TG 18:1_32:3

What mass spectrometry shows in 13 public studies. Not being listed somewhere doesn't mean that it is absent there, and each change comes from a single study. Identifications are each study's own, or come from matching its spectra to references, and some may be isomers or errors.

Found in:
• blood plasma (Homo sapiens) [4 studies]
• blood serum (Homo sapiens) [1 study]
• umbilical cord blood plasma (Homo sapiens) [1 study]
• MCF-7 cells (Homo sapiens) [1 study]
• T-47D cells (Homo sapiens) [1 study]
• A549 cells (Homo sapiens) [1 study]
• blood plasma (Mus musculus) [1 study]
• liver (Mus musculus) [1 study]
• white adipose tissue (Myotis lucifugus) [1 study]
• liver (Rattus norvegicus) [1 study]

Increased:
• plasma of mice bearing A375 human melanoma xenografts | long-chain triglyceride ketogenic diet vs control diet | 2.9-fold (n=11)
• plasma of mice bearing A375 human melanoma xenografts | LCT-MCT ketogenic diet vs control diet | 1.9-fold (n=10)
• plasma of mice bearing WM3000 human melanoma xenografts | long-chain triglyceride ketogenic diet vs control diet | 5.6-fold (n=12)
• plasma of mice bearing WM3000 human melanoma xenografts | LCT-MCT ketogenic diet vs control diet | 5.4-fold (n=12)
• plasma of mice bearing WM47 human melanoma xenografts | long-chain triglyceride ketogenic diet vs control diet | 4.3-fold (n=7)
• bone marrow-derived macrophages from male C57BL/6J mice | TLR4 ligand (48 h) vs no ligand, both preloaded with acetylated LDL | quantified only in TLR4 + AcLDL (n=4)
• bone marrow-derived macrophages from male C57BL/6J mice | TLR7 ligand (48 h) vs no ligand, both preloaded with acetylated LDL | quantified only in TLR7 + AcLDL (n=4)